Title: Cytosolic V5-TurboID proximity labeling versus no-ligase control in Drosophila larval fat body (non-ablated, 0 h) [1-193 of 386]

TurboID is an engineered biotin ligase that attaches biotin to proteins near it. A version without targeting signals, carrying a V5 tag, was expressed in the larval fat body of biotin-fed larvae, where it resides in the cytosol and nucleus. Biotinylated proteins were captured on NeutrAvidin beads and compared with captures from larvae expressing lacZ without any ligase, which reveal only naturally biotinylated proteins and background binders. The larvae carried no wing disc ablation system and were sampled at the first time point of a disc-repair time course.

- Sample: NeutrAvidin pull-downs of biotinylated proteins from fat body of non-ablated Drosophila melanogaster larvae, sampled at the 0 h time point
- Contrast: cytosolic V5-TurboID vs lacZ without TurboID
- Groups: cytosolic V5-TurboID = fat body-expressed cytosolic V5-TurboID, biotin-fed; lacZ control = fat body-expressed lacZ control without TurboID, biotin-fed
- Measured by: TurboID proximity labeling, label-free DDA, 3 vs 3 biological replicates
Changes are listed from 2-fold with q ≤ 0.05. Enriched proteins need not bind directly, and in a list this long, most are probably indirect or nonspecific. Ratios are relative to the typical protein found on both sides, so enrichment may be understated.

Of 781 proteins compared, 386 were enriched.

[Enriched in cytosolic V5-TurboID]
- ps – RNA-binding protein Pasilla [A0A0B4KGY6]: 610x
- Ns2 – Nucleolar GTP-binding protein 2 [Q7JXU4]: 520x
- eEF1delta – Probable elongation factor 1-delta [Q9VL18]: 350x
- nudC – Nuclear migration protein nudC [Q9VVA6]: 320x
- PAPLA1 – LD21067p [Q9VLS7]: 270x
- CG8635 – CG8635, isoform B [A0A0B4LEV3]: 260x
- Hex-A – Phosphotransferase [Q9W330]: 220x
- Pfrx – 6-phosphofructo 2-kinase/fructose 2,6-bisphosphatase long form [Q9VWH7]: 140x
- Nmt – Glycylpeptide N-tetradecanoyltransferase [O61613]: 130x
- cora – Protein 4.1 homolog [Q9V8R9]: 130x
- Dmel\CG3397 – GH17980p [Q9VGF1]: 130x
- FKBP59 – Peptidylprolyl isomerase [X2J5E8]: 120x
- su(r) – Dihydropyrimidine dehydrogenase [Q9W374]: 120x
- G6pd – Glucose-6-phosphate 1-dehydrogenase [P12646]: 110x
- Usp10 – ubiquitinyl hydrolase 1 [Q9W0L7]: 110x
- CCT8 – T-complex protein 1 subunit theta [Q7K3J0]: 100x
- larp – La-related protein 1 [Q9VAW5]: 92x
- pod1 – Coronin [D6W4T8]: 85x
- Vha55 – Vacuolar H[+]-ATPase 55kD subunit, isoform C [E1JIJ5]: 84x
- lqfR – GH02671p [Q9VD13]: 81x
- ArfGAP3 – ADP-ribosylation factor GTPase activating protein 3, isoform A [Q9VNS2]: 80x
- lig – Lingerer, isoform K [A0A0B4KFC5]: 80x
- Nap1 – LD21576p [Q9W1G7]: 79x
- Map205 – 205 kDa microtubule-associated protein [P23226]: 78x
- Ald – Fructose-bisphosphate aldolase [F3YDE2]: 76x
- msk – D-Importin 7/RanBP7 [Q9VSD6]: 75x
- eIF4B – Eukaryotic initiation factor 4B [Q7PLL3]: 72x
- Vap33 – LD30122p [Q9W4N8]: 72x
- eEF1beta – Probable elongation factor 1-beta [O96827]: 69x
- CG5174 – CG5174, isoform O [A0A0B4K897]: 63x
- CG34417 – Uncharacterized protein, isoform T [M9PDW8]: 62x
- Non1 – Nucleolar GTP-binding protein 1 [A0A0B4LEY9]: 60x
- LKRSDH – Lysine ketoglutarate reductase/saccharopine dehydrogenase, isoform A [Q9VLX0]: 59x
- Pglym78 – Phosphoglycerate mutase [Q9VAN7]: 58x
- alt – Aluminum tubes, isoform G [Q960Y8]: 58x
- ens – Ensconsin, isoform K [M9PE93]: 57x
- Lpin – Lipin isoform K [A8DY69]: 56x
- eIF4E1 – Eukaryotic translation initiation factor 4E1 [P48598]: 56x
- Dmel\CG15717 – CG15717-PA [Q9VYG8]: 54x
- Pvr – PDGF-and VEGF-receptor related, isoform J [E1JHB7]: 45x
- PKD – Serine/threonine-protein kinase [A0A0B4KHC3]: 42x
- CtBP – C-terminal binding protein, isoform H [A0A0B4KGZ7]: 42x
- Nup358 – E3 SUMO-protein ligase RanBP2 [A0A0B4K7J2]: 40x
- Uba5 – Ubiquitin-like modifier-activating enzyme 5 [Q9VYY3]: 40x
- Pepck1 – Phosphoenolpyruvate carboxykinase [GTP] [P20007]: 40x
- Pu – GTP cyclohydrolase 1 [P48596]: 39x
- spoon – RE73736p [Q7KVW1]: 38x
- GstD2 – Glutathione S-transferase D2 [Q9VG98]: 38x
- lva – Protein lava lamp [Q8MSS1]: 38x
- CG8745 – Alanine--glyoxylate aminotransferase 2-like [Q9VU95]: 36x
- CaMKI – Calcium/calmodulin dependent protein kinase I [Q7JMV3]: 36x
- Men – Malic enzyme [Q9VG31]: 34x
- Jabba – Jabba, isoform C [B7YZK5]: 34x
- path – Proton-coupled amino acid transporter-like protein pathetic [Q9VT04]: 32x
- nop5 – Nucleolar protein 58 [Q9VM69]: 32x
- Vps13 – Intermembrane lipid transfer protein Vps13 [A1Z713]: 31x
- CG8525 – CG8525, isoform A [Q7K209]: 31x
- RPA1 – Replication protein A 70 kDa DNA-binding subunit [Q24492]: 30x
- Sps1 – Inactive selenide, water dikinase-like protein [O18373]: 29x
- beta'COP – Coatomer subunit beta' [O62621]: 29x
- SrpRbeta – Signal recognition particle receptor subunit beta [Q9VSN9]: 28x
- ClC-b – Chloride channel protein [Q7JZ25]: 27x
- Dmel\CG11414 – RING-type E3 ubiquitin transferase [Q9W149]: 27x
- Grasp65 – Grasp65 [Q9VW57]: 27x
- eIF3b – Eukaryotic translation initiation factor 3 subunit B [Q0E940]: 26x
- vig2 – Vig2, isoform B [Q9VBX3]: 26x
- iPLA2-VIA – Calcium-independent phospholipase A2 VIA, isoform A [Q9VT60]: 26x
- BcDNA:GH09028 – Uncharacterized protein, isoform F [M9PBR6]: 26x
- Prosbeta7 – Proteasome subunit beta type-4 [Q9VNA5]: 26x
- pix – Protein Pixie [Q9VSS1]: 24x
- MSBP – LD12946p [Q9VXM4]: 24x
- Bruce – BIR repeat containing ubiquitin-conjugating enzyme, isoform B [A0A0B4KG50]: 24x
- CG8963 – CG8963, isoform A [Q7K581]: 23x
- Ar3 – BcDNA.GH10614 [Q9Y112]: 23x
- CG8547 – CG8547, isoform C [Q0E980]: 23x
- Msp300 – Muscle-specific protein 300 kDa, isoform G [M9MRJ4]: 23x
- Unr – RNA-binding protein Unr [B7Z0E2]: 23x
- Ptp61F – Tyrosine-protein phosphatase non-receptor type 61F [Q9W0G1]: 22x
- Ank – Ankyrin, isoform B [Q0KIE7]: 22x
- CysRS – Cysteine--tRNA ligase, cytoplasmic [Q7KN90]: 21x
- shot – Short stop, isoform H [A1Z9J3]: 21x
- Prosbeta6 – Proteasome subunit beta type-1 [P40304]: 21x
- Sec24AB – Sec24AB ortholog, isoform A [A1Z813]: 21x
- SRPK – SR protein kinase, isoform D [A0A0B4KF69]: 20x
- eRF1 – Eukaryotic peptide chain release factor subunit 1 [Q9VPH7]: 20x
- Dmel\CG33217 – RE15216p [Q8MS38]: 20x
- CG2972 – CG2972, isoform A [Q9W2Y4]: 20x
- anon-WO0118547.243 – CG7414, isoform D [B7Z098]: 20x
- zip – Myosin heavy chain, non-muscle [Q99323]: 19x
- Brr2 – U5 small nuclear ribonucleoprotein 200 kDa helicase [Q9VUV9]: 19x
- Dmel\CG17593 – PAT complex subunit CCDC47 [Q9VQR9]: 18x
- Zn72D – Zinc-finger protein at 72D, isoform B [Q86BI3]: 18x
- nocte – LP18708p [Q9W2U7]: 18x
- v – Tryptophan 2,3-dioxygenase [P20351]: 17x
- zetaCOP – Coat protein (Coatomer) zeta, isoform A [Q9VV89]: 16x
- Idh – Isocitrate dehydrogenase [B7Z0E0]: 15x

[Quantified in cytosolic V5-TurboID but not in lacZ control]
- Dmel\CG3226 – Calcyclin-binding protein [Q9W3Y3]: 3/3 replicates
- vig – LD07162p [Q9V426]: 3/3 replicates
- p47 – GH01724p [Q7K3Z3]: 3/3 replicates
- dHspB8 – LD37169p [Q9VWG1]: 3/3 replicates
- CIAPIN1 – Anamorsin homolog [Q9V3Y2]: 3/3 replicates
- ArfGAP1 – ADP-ribosylation factor GTPase activating protein 1, isoform A [Q9VTX5]: 3/3 replicates
- ALiX – ALG-2 interacting protein X [Q9VB05]: 3/3 replicates
- Atg18a – Autophagy-related 18a, isoform E [M9PER1]: 3/3 replicates
- Capr – Caprin, isoform B [E4NKG1]: 3/3 replicates
- CG1648 – CG1648, isoform A [Q7K2P3]: 3/3 replicates
- Dmel\CG7789 – 3'(2'),5'-bisphosphate nucleotidase 1 [Q9VAG9]: 3/3 replicates
- Fam114A – FI01459p [Q9VF39]: 3/3 replicates
- CG3860 – Oxysterol-binding protein [A0A0B4LGH8]: 3/3 replicates
- Inos – Inositol-3-phosphate synthase [O97477]: 3/3 replicates
- Nup214 – Nuclear pore complex protein Nup214 [Q9W1X4]: 3/3 replicates
- Ttc1 – Tetratricopeptide repeat protein 1 [Q9VEV3]: 3/3 replicates
- anon-WO0172774.58 – LD47970p [Q9VTZ7]: 3/3 replicates
- rudhira – Rudhira, isoform C [Q9VYU0]: 3/3 replicates
- ras – Inosine-5'-monophosphate dehydrogenase [A4V488]: 3/3 replicates
- 142335_at – CG9391, isoform A [Q7KTW5]: 3/3 replicates
- Atg3 – Autophagy-related protein 3 [Q9VVS6]: 3/3 replicates
- Slmap – Sarcolemmal membrane-associated protein [Q9W5R5]: 3/3 replicates
- Sf3a1 – Splicing factor 3A subunit 1 [Q9VEP9]: 3/3 replicates
- Ge-1 – Enhancer of mRNA-decapping protein 4 homolog [Q9VKK1]: 3/3 replicates
- Droj2 – DnaJ-like-2, isoform A [Q9VFV9]: 3/3 replicates
- Pep – Zinc finger protein on ecdysone puffs [P41073]: 3/3 replicates
- CG9643 – Protein-lysine N-methyltransferase CG9643 [Q9VQJ8]: 3/3 replicates
- Edc3 – Enhancer of mRNA-decapping protein 3 [Q9VVI2]: 3/3 replicates
- lap – Like-AP180, isoform D [E1JJ78]: 3/3 replicates
- Sap47 – Synapse-associated protein of 47 kDa [Q960T2]: 3/3 replicates
- indra – Zinc finger protein indra [Q8IRH5]: 3/3 replicates
- Ykt6 – LD34211p [Q9W3M8]: 3/3 replicates
- Prosbeta2 – Proteasome subunit beta type [Q9VUJ1]: 3/3 replicates
- pcm – Pacman, isoform B [E1JJR3]: 3/3 replicates
- Dmel\CG10289 – Fiery mountain, isoform A [Q9VRV1]: 3/3 replicates
- EndoGI – Endonuclease G inhibitor, isoform A [Q9V3V9]: 3/3 replicates
- Tango11 – Transport and golgi organization 11, isoform B [E2QCK0]: 3/3 replicates
- Gmap – Golgi microtubule-associated protein, isoform A [Q9VXU2]: 3/3 replicates
- tral – Trailer hitch, isoform H [M9PF20]: 3/3 replicates
- CG5381 – CG5381, isoform A [Q9VKZ6]: 3/3 replicates
- eIF2Bdelta – Translation initiation factor eIF2B subunit delta [Q9W1Q8]: 3/3 replicates
- Nup62 – Nuclear pore glycoprotein p62 [Q7JXF5]: 3/3 replicates
- CG2023 – CG2023, isoform A [Q9VNI9]: 3/3 replicates
- Ist1 – IST1 homolog [Q9VRY6]: 3/3 replicates
- CTPsyn – CTP synthase [X2JCY2]: 3/3 replicates
- CG31974 – Uncharacterized protein, isoform D [M9PDQ9]: 3/3 replicates
- Noc2 – Nucleolar complex protein 2 [Q9VIF0]: 3/3 replicates
- BEAF-32 – Boundary element associated factor [Q94513]: 3/3 replicates
- CG8331 – Receptor expression-enhancing protein [A1Z9M2]: 3/3 replicates
- BcDNA:RE63412 – E2 ubiquitin-conjugating enzyme [Q8SYG3]: 3/3 replicates
- Dmel\CG15784 – IP13321p [Q9W4C1]: 3/3 replicates
- Npl4 – Nuclear protein localization protein 4 homolog [Q9VBP9]: 3/3 replicates
- Dmel\CG7966 – Methanethiol oxidase [Q9VFZ4]: 3/3 replicates
- PP2A-B' – PP2A-B', isoform Q [A0A0B4KHB9]: 3/3 replicates
- Larp4B – La-related protein Larp4B [Q9I7T7]: 3/3 replicates
- CG11710 – Uncharacterized protein, isoform B [Q9VRA1]: 3/3 replicates
- Dmel\CG17219 – Histidine protein methyltransferase 1 homolog [Q9VQK8]: 3/3 replicates
- GstE12 – Glutathione S transferase E12, isoform A [Q9XYZ9]: 3/3 replicates
- GckIII – non-specific serine/threonine protein kinase [Q9VEN3]: 3/3 replicates
- how – Held out wings, isoform F [A0A0B4KHV5]: 3/3 replicates
- endos – Endosulfine, isoform A [Q9VUB8]: 3/3 replicates
- Rab11 – Rab11 [O18335]: 3/3 replicates
- Prosalpha4 – Proteasome subunit alpha type-7-1 [P22769]: 3/3 replicates
- qkr58E-1 – GH05812p [Q9W255]: 3/3 replicates
- Snap29 – LD03592p [Q9W1I8]: 3/3 replicates
- sordd2 – RING-type E3 ubiquitin transferase [Q8IR26]: 3/3 replicates
- AOX1 – Aldehyde oxidase 1 [Q9VF53]: 3/3 replicates
- CG3760-RB – CG3760, isoform C [H0RNI8]: 3/3 replicates
- STUB1 – CHIP ortholog [Q9XYW6]: 3/3 replicates
- eIF4EHP – eIF4E-Homologous protein, isoform D [A0A0B4JDB9]: 3/3 replicates
- Pax – Paxillin, isoform F [Q2PDT4]: 3/3 replicates
- CG7137 – Ribosomal RNA-processing protein 8 [Q7K2B0]: 3/3 replicates
- faf – Probable ubiquitin carboxyl-terminal hydrolase FAF [P55824]: 3/3 replicates
- Cortactin – Cortactin, isoform A [Q9VDF4]: 3/3 replicates
- PpD3 – protein-serine/threonine phosphatase [Q9VH81]: 3/3 replicates
- HDAC6 – Histone deacetylase 6, isoform G [M9PJN5]: 3/3 replicates
- regucalcin – Regucalcin, isoform D [Q76NR6]: 3/3 replicates
- Zasp52 – PDZ and LIM domain protein Zasp [A1ZA47]: 3/3 replicates
- Khk – RE49431p [Q9VW84]: 3/3 replicates
- ATP7 – ATP7, isoform B [Q9VYT4]: 3/3 replicates
- CLIP-190 – Restin homolog [Q9VJE5]: 3/3 replicates
- SMAP – FI20236p1 [A1Z7K6]: 3/3 replicates
- Syx5 – Syntaxin 5, isoform B [A4V0S1]: 3/3 replicates
- Trs31 – Trafficking protein particle complex subunit 5 [Q7K2Q8]: 3/3 replicates
- CSN4 – COP9 signalosome subunit 4, isoform B [E1JH01]: 3/3 replicates
- shrb – Charged multivesicular body protein 4 [Q8T0Q4]: 3/3 replicates
- Mo25 – Mo25, isoform B [M9PI82]: 3/3 replicates
- CG8578 – CG8578, isoform A [Q9VXN3]: 3/3 replicates
- Reps – GH06923p [Q8MQS4]: 3/3 replicates
- CG9667 – CG9667, isoform A [Q9VHV6]: 3/3 replicates
- Dmel\CG9705 – CG9705, isoform C [M9PFS8]: 3/3 replicates
- bys – Bystin [P51406]: 3/3 replicates
- Ahcy – Adenosylhomocysteinase [X2JF40]: 3/3 replicates
- DCP1 – Decapping protein 1, isoform A [Q9W1H5]: 3/3 replicates
- Pop2 – Pop2, isoform E [X2JCC3]: 3/3 replicates
- Lam – Lamin Dm0 [P08928]: 3/3 replicates
- REG – LD45860p [Q9V3P3]: 3/3 replicates

The enriched proteins are typical cytosolic and nuclear residents: translation factors (eEF1delta, eEF1beta, eIF4B), glycolytic and pentose-phosphate enzymes (Ald, Hex-A, G6pd), the chaperonin subunit CCT8 and nucleolar Ns2. Secretory-pathway lumenal proteins are not prominent, consistent with a ligase that stays outside the ER and Golgi. Because this ligase labels far more material than the background, ribosomal proteins and histones that bind beads nonspecifically tend to appear lower.